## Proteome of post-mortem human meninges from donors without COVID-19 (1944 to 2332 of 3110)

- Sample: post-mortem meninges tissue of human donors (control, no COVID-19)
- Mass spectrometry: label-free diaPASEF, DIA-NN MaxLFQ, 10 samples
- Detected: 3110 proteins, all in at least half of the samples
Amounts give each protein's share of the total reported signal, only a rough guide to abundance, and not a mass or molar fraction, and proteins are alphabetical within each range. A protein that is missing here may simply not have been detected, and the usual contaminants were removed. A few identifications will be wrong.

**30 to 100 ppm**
AASDHPPT; AASS; ABI1; ACADSB; ACOT13; ACOX1; ACSL1; AFDN; AGO2; AIP; ALDH18A1; ALDH1L2; ALDH3B1; ALDH5A1; ALG2; ANGPTL4; ANP32A; AP1S1; AP3D1; APEX1; API5; APOC3; APOC4.
APOF; APOL2; ARAP1; ARHGAP17; ARHGEF2; ARL1; ARL2; ASMTL; ATL1; ATP1A3; ATP2B1; ATP6V1G1; B4GAT1; BAG2; BAG3; BOLA2; BRK1; BST2; BTN3A3; CAB39; CAB39L; CACNA2D2; CAMK2A.
CAMK2G; CARD19; CARM1; CASP1; CASP6; CC2D1A; CD109; CD44; CD74; CDC42BPB; CEACAM8; CHD4; CHID1; CHL1; CHRD; CKM; CLCN7; CMA1; CMAS; CMPK2; CNPY2; CNTNAP2; COL22A1.
COL4A4; COMMD3; COMT; COPE; COPS5; CORO7; CPN2; CPNE2; CPSF3; CPXM2; CRABP2; CRAT; CSPG4; CTPS1; CTSC; DCTN4; DCUN1D1; DDR1; DDX23; DDX42; DIAPH1; DNAJA3; DNAJC11.
DNAJC13; DRAP1; DTYMK; DUSP3; DYSF; ECPAS; EIF2S2; EIF3K; EIF4G2; EIF5; ELOB; ELOC; ELP3; ENOPH1; ENPP2; EOGT; EPS8; ERAP1; ERAP2; ETHE1; EVL; EXOC2; F11.
F7; FAF2; FAHD2A; FAM120A; FAM180A; FAM3C; FBN2; FCN3; FCSK; FGF2; FIS1; FLT1; G3BP1; GAA; GALT; GCDH; GCLM; GDF15; GFPT1; GIT2; GM2A; GMPPA; GMPS.
GNAQ; GNB2; GNB4; GPM6A; GPX4; GRK2; GRPEL1; GSPT1; GSTK1; GTF2I; GUK1; GYS1; HAAO; HACD3; HAPLN3; HBM; HBQ1; HCFC1; HDGF; HLA-DQA1; HMOX1; HNRNPF; HPR.
HSD17B11; HSPBP1; HTRA2; IARS2; IDE; IDH3G; IGHV1-18; IL18; IPO7; ISOC1; ITGA10; ITGB4; ITM2B; ITPR1; JAM3; KIF2A; KYAT3; LEFTY2/LEFTY1; LEPR; LIMCH1; LLGL1; LMAN2L; LNPK.
LPA; LSM4; LTBP3; M6PR; MAN2B1; MAN2C1; MAP1A; MAP1LC3B2/MAP1LC3B; MAP2K1; MARK3; MASP2; MBLAC2; MCCC1; MCTS1; MECR; METTL26; MMRN1; MMRN2; MNDA; MOB1A; MPRIP; MRPL17; MRPS2.
MSH2; MTCH1; MTM1; MYG1; MYO1E; NACA; NADK2; NARS1; NARS2; NAXE; NCAN; NCF4; NDRG1; NDUFA10; NDUFA6; NEFM; NEK7; NIBAN1; NLRX1; NUCB2; NUDC; NUDCD1; NUP205.
OPA1; OPLAH; P3H1; PABPC4; PAIP1; PANK4; PBDC1; PCNA; PDCD5; PDP1; PDPR; PDXP; PI4KA; PIBF1; PIK3R1; PIP4K2A; PITPNA; PITPNB; PLBD2; PLCB3; PLEKHA6; PLOD1; PLSCR1.
PLXDC2; PMP2; PNPLA6; PPM1F; PPP1CB; PPP2R2A; PRG4; PRKAR2B; PRKCD; PRKG1; PROZ; PRPF19; PRPSAP2; PRXL2A; PSMB10; PSMD10; PSMD4; PTBP2; PTN; PTPN6; PTPRE; PTPRF; PTPRZ1.
PTRHD1; PUF60; RAB12; RAB27A; RAB2A; RAB3IL1; RAB5C; RAB8B; RABGAP1L; RABIF; RAD50; RANBP1; RBM25; RBPMS; RDH11; RECQL; RENBP; REXO2; RFTN1; RHOT1; RNASE6; ROCK2; RP2.
RPA1; RPL13A; RPL23; RPL30; RPL9; RPS6KA3; RRAGA; RRAS2; RTCA; RYR1; SAE1; SAR1B; SBSPON; SCARA5; SCFD1; SDR39U1; SEC61A1; SELENOF; SERPINA7; SF3A3; SF3B2; SGSH; SHISA4.
SIAE; SLC7A5; SLIRP; SMARCA5/SMARCA1; SMU1; SNRPF; SNU13; SNX27; SNX33; SNX4; SORT1; SPCS3; SRSF5; STX7; SUCLG2; SULF1; SUPT16H; SWAP70; SYNE3; TAGLN3; TANGO2; TAOK3; TAP1.
TAPBP; TBC1D15; TBC1D17; TBC1D24; TBC1D9B; TBCB; TBCD; TCIRG1; TFRC; THBS4; TIMM13; TM9SF4; TMCO1; TMEM63A; TNPO1; TOM1; TOP2B; TRIM47; TSNAX; TUBA8; TWF2; UACA; UBA6.
UBE2M; UBL4A; UFC1; UGDH; UMPS; USP12/USP46; USP47; USP9X; USP9Y/USP9X; VAC14; VPS16; VPS18; VPS25; VPS26B; VPS36; VTI1B; WDR13; WDR18; XPNPEP1; XRN2.

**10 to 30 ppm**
GABARAPL2.